uvrA (UvrABC system protein A) in Zymomonas mobilis [O31151]

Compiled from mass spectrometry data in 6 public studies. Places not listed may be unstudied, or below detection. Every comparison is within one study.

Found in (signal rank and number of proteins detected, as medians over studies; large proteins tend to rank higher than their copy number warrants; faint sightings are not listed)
  cultured cells	rank 350 of 1500 (6 studies, 210 to 560)

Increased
  cellobiose-adapted growth vs glucose growth, in cell pellets of Zymomonas mobilis ZM4 expressing Caulobacter crescentus glycosyl hydrolase GH3: 1.7× (n=3)
  cellobiose-adapted growth vs glucose growth, in extracellular fraction (culture supernatant) of Zymomonas mobilis ZM4 expressing Caulobacter crescentus glycosyl hydrolase GH3: 3.4× (n=3)
  aerobic vs anaerobic growth, rich medium, growth phase, in Zymomonas mobilis ZM4 cells grown in rich medium with glucose: 3× (n=3)
  aerobic vs anaerobic growth, rich medium, stationary phase, in Zymomonas mobilis ZM4 cells grown in rich medium with glucose: 3.1× (n=3)
  6 h vs first sample during ammonium-limited shift to N2 fixation, in anaerobic minimal-medium cultures of Zymomonas mobilis ZM4 grown on glucose: 1.6× (n=3)
  0.6 M ethanol vs untreated minimal medium, in Zymomonas mobilis ZM4 cultures grown anaerobically: 1.5× (n=3)
  0.8 M ethanol vs untreated minimal medium, in Zymomonas mobilis ZM4 cultures grown anaerobically: 1.8× (n=3)
  0.1 M isobutanol vs untreated minimal medium, in Zymomonas mobilis ZM4 cultures grown anaerobically: 2.4× (n=4)
  0.15 M isobutanol vs untreated minimal medium, in Zymomonas mobilis ZM4 cultures grown anaerobically: 4.9× (n=4)